# Polar metabolites in normal human thyroid tissue (HILIC, positive mode)

Normal thyroid tissue was collected at surgery alongside oncocytic (Hürthle cell) thyroid tumors and stored frozen. Tissue was homogenized in water and extracted with organic solvent for hydrophilic interaction chromatography with positive-mode mass spectrometry, which favours amino acids, acylcarnitines, nucleosides and polar lipids.

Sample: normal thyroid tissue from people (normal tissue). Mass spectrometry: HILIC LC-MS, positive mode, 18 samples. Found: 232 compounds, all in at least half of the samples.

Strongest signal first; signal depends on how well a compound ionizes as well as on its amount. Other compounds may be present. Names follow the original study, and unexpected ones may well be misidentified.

| molecule | seen in |
| --- | --- |
| Phosphocholine | 18/18 |
| Taurine | 18/18 |
| Leucine | 18/18 |
| Phenylalanine | 18/18 |
| Valine | 18/18 |
| Isoleucine | 18/18 |
| ADMA | 18/18 |
| SM 40:1;O2 | 18/18 |
| Methionine | 18/18 |
| Aspartic acid | 18/18 |
| LPC 18:2 | 18/18 |
| Pyridoxamine | 18/18 |
| SDMA | 18/18 |
| Hypoxanthine | 18/18 |
| Phytosphingosine | 18/18 |
| SM 34:1;O2 | 18/18 |
| LPC 20:3 | 18/18 |
| N1-Acetylspermine | 18/18 |
| PE P-38:5 | 18/18 |
| Cystine | 18/18 |
| PE P-36:5 | 18/18 |
| CAR 2:0 | 18/18 |
| Choline | 18/18 |
| PE 38:4 | 18/18 |
| 5-Hydroxytryptophol | 18/18 |
| Cytosine | 18/18 |
| 2-Aminoisobutyric acid | 18/18 |
| beta-Alanine | 18/18 |
| PE 36:2 | 18/18 |
| Inosine | 18/18 |
| Carnitine | 18/18 |
| Arginine | 18/18 |
| Homoarginine | 18/18 |
| PE P-38:6 | 18/18 |
| Spermidine | 18/18 |
| Cytidine | 18/18 |
| beta-Guanidinopropionic acid | 18/18 |
| Guanine | 18/18 |
| PC O-36:5 | 18/18 |
| Retinol | 17/18 |
| PC 34:3 | 18/18 |
| SM with a 18:0 acyl chain | 18/18 |
| Gly-Gly | 18/18 |
| N-Acetylphenylalanine | 17/18 |
| Betaine | 18/18 |
| SM 38:1;O2 | 18/18 |
| Creatine | 18/18 |
| CAR 18:1;OH | 18/18 |
| CAR 16:0;OH | 18/18 |
| PE P-38:7 | 18/18 |
| PE 34:2 | 18/18 |
| LPC 22:6 | 18/18 |
| Guanosine | 18/18 |
| PE P-40:7 | 18/18 |
| PE 36:4 | 18/18 |
| Cer 18:1;O2/16:0 | 18/18 |
| Glycerophosphocholine | 18/18 |
| Carnosine | 17/18 |
| Cer 18:1;O2/24:1 | 18/18 |
| Creatinine | 18/18 |
| LPC 16:0 | 18/18 |
| Pterin | 16/18 |
| PE 40:6 | 18/18 |
| 3-Methylhistamine | 18/18 |
| PE P-34:2 | 18/18 |
| Lysine | 18/18 |
| Leu-Gly | 18/18 |
| LPC 18:0 | 18/18 |
| Agmatine | 18/18 |
| Proline | 18/18 |
| Imidazoleacetic acid | 18/18 |
| PE 38:6 | 18/18 |
| Ectoine | 18/18 |
| Ala-Ala | 18/18 |
| CAR 7:0 | 17/18 |
| Triiodothyronine | 15/18 |
| Pro-Gly | 18/18 |
| Cortisol | 13/18 |
| PC O-38:6 | 18/18 |
| SM with a 14:0 acyl chain | 18/18 |
| PC 30:0 | 18/18 |
| PE P-36:3 | 18/18 |
| LPE 18:0 | 18/18 |
| PC O-34:3 | 18/18 |
| Proline betaine | 18/18 |
| PE P-34:3 | 18/18 |
| Nicotinamide | 18/18 |
| DMGV | 17/18 |
| Deoxyguanosine | 17/18 |
| N1-Acetylspermidine | 18/18 |
| Glutamine | 18/18 |
| SM 34:2;O2 | 18/18 |
| LPC 20:1 | 18/18 |
| LPC 18:1 | 18/18 |
| DG 34:1 | 18/18 |
| 5-Hydroxylysine | 15/18 |
| Pantothenic acid | 18/18 |
| Glutamic acid | 18/18 |
| CAR 4:0 | 18/18 |
| PE 34:0 | 18/18 |
| CAR 4:0;OH | 18/18 |
| threo-Sphingosine | 18/18 |
| Oleoyl glycine | 15/18 |
| Deoxycytidine | 13/18 |
| LPE 18:3 | 11/18 |
| PC P-38:7 | 18/18 |
| SM with a 18:1 acyl chain | 18/18 |
| CAR 16:0 | 18/18 |
| CAR 18:1 | 18/18 |
| LPE 20:4 | 18/18 |
| PC 32:2 | 18/18 |
| CAR 18:0 | 18/18 |
| Tyrosine | 18/18 |
| Cadaverine | 17/18 |
| Cys-Gly | 17/18 |
| Biopterin | 13/18 |
| 2-Aminooctanoic acid | 10/18 |
| LPC 22:4 | 15/18 |
| LPC P-18:1 | 16/18 |
| LPC 20:4 | 18/18 |
| Xanthine | 18/18 |
| CAR 3:0;DC | 11/18 |
| Gamma-butyrobetaine | 18/18 |
| LPC 18:3 | 18/18 |
| CAR 3:0 | 18/18 |
| Tryptophan | 18/18 |
| NMMA | 18/18 |
| Xanthosine | 18/18 |
| Adenosine | 18/18 |
| Histidine | 18/18 |
| Ornithine | 18/18 |
| Sphinganine | 18/18 |
| S-Methylcysteine S-oxide | 18/18 |
| N1-Methyl-2-pyridone-5-carboxamide | 18/18 |
| Pseudouridine | 18/18 |
| LPE 18:1 | 18/18 |
| N-Acetylgalactosamine | 18/18 |
| 6,8-Dihydroxypurine | 18/18 |
| N6,N6,N6-Trimethyllysine | 18/18 |
| CAR 18:2 | 18/18 |
| CAR 5:0 | 18/18 |
| CAR 9:0 | 9/18 |
| Phenylacetylglutamine | 18/18 |
| 1-Methylnicotinamide | 18/18 |
| N6,N6-Dimethyllysine | 18/18 |
| LPC 24:0 | 13/18 |
| 1-Methyladenosine | 18/18 |
| Threonine | 18/18 |
| Urocanic acid | 18/18 |
| Myristoleic acid | 18/18 |
| LPE 22:6 | 18/18 |
| CAR 6:0 | 18/18 |
| Alanine | 18/18 |
| CAR 14:0 | 18/18 |
| LPE 16:0 | 18/18 |
| Thyroxine | 17/18 |
| LPE 18:2 | 18/18 |
| 3-Methylhistidine | 18/18 |
| Trigonelline | 18/18 |
| Serine | 18/18 |
| CAR 20:0 | 18/18 |
| 1-Methylguanosine | 18/18 |
| Asparagine | 18/18 |
| N-Acetylaspartic acid | 18/18 |
| LPC P-16:1 | 18/18 |
| 7-Methylguanine | 18/18 |
| N-Acetylmethionine | 18/18 |
| Pantothenol | 18/18 |
| Histamine | 18/18 |
| LPE 20:0 | 18/18 |
| N-Methylproline | 18/18 |
| Putrescine | 18/18 |
| CAR 14:1 | 18/18 |
| CAR 20:4 | 18/18 |
| CAR 8:0 | 18/18 |
| LPC 16:1 | 18/18 |
| Linoleoyl ethanolamide | 18/18 |
| LPC 20:5 | 18/18 |
| CAR 12:0 | 18/18 |
| Allantoin | 18/18 |
| Cyclohexylamine | 18/18 |
| Citrulline | 18/18 |
| Methionine sulfoxide | 18/18 |
| N6-Acetyllysine | 18/18 |
| 1-Methylhistamine | 18/18 |
| Glycine | 18/18 |
| Glu-Lys | 18/18 |
| Sphingosine | 18/18 |
| CAR DC 3:0;Me | 18/18 |
| CAR 14:2 | 18/18 |
| N2,N2-Dimethylguanosine | 18/18 |
| 4-Guanidinobutanoic acid | 18/18 |
| Thiamine | 18/18 |
| 1-Methylguanine | 18/18 |
| CAR 10:0 | 18/18 |
| N-Lauroylglycine | 18/18 |
| 2-Methylguanosine | 18/18 |
| Hydroxyproline | 18/18 |
| N4-Acetylcytidine | 17/18 |
| Guanidinoacetic acid | 18/18 |
| C-Glycosyltryptophan | 18/18 |
| Hypotaurine | 18/18 |
| LPC 22:5 | 17/18 |
| GABA | 18/18 |
| CAR 26:0 | 18/18 |
| CAR 5:1 | 18/18 |
| Pipecolic acid | 18/18 |
| Hippuric acid | 18/18 |
| N-alpha-Acetylarginine | 18/18 |
| N1,N12-Diacetylspermine | 18/18 |
| Kynurenic acid | 18/18 |
| Dimethylglycine | 18/18 |
| CAR 12:1 | 18/18 |
| DG 34:2 | 17/18 |
| 4-Acetamidobutanoic acid | 18/18 |
| N-Acetylalanine | 18/18 |
| LPC 14:0 | 17/18 |
| N-Acetylputrescine | 18/18 |
| N-Carbamoyl-beta-alanine | 18/18 |
| PC 36:2 | 14/18 |
| Cortisone | 12/18 |
| PC 34:2 | 16/18 |
| CAR 5:0;DC | 18/18 |
| Uric acid | 11/18 |
| 4-Hydroxyhippuric acid | 17/18 |
| 7-Methylxanthine | 18/18 |
| Anserine | 13/18 |
| N-Acetylornithine | 15/18 |
| Pyroglutamic acid | 18/18 |
| Imidazolepropionic acid | 18/18 |
| Glycodeoxycholic acid or Glycochenodeoxycholic acid | 9/18 |
| 5-Acetylamino-6-amino-3-methyluracil | 9/18 |

Phosphocholine and taurine rank highest, followed by branched-chain and aromatic amino acids. Triiodothyronine and thyroxine are both detected, as expected for the gland that makes them.